CGN, Cingulin, Bos taurus

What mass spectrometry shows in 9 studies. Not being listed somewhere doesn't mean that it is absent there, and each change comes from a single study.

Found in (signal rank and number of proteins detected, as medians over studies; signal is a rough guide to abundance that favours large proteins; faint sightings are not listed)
testis — rank 380 of 4400 (1 study)
blastocyst — rank 300 of 2200 (2 studies, 160 to 450)
endometrial epithelial cells — rank 470 of 1700 (1 study)
rumen epithelium — rank 760 of 3000 (1 study)
MDBK cells (Bos taurus with Caprine alphaherpesvirus 1) — rank 1600 of 3100 (1 study)
MDBK cells — rank 1700 of 3100 (1 study)
arcuate nucleus — rank 2000 of 4300 (1 study)
granulosa cells — rank 2300 of 4100 (1 study)

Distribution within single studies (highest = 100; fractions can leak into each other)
blastocyst 100, 4-6 cell embryo 6

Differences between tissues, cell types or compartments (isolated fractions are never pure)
endometrium vs oviduct — Bos taurus decellularized extracellular matrix — 1.6x higher (n=10)